== Carboxypeptidase (SCPEP1) in Felis catus [M3WQ85] ==

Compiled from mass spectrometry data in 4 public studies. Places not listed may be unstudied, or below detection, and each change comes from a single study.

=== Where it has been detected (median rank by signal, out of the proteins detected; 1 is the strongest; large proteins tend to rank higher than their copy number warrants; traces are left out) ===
connective tissue: rank 580 of 1800 (1 study)
blood serum: rank 960 of 1600 (1 study)
renal cortex: rank 1200 of 2600 (1 study)
renal medulla: rank 1400 of 2400 (1 study)
oocytes: rank 1800 of 3200 (1 study)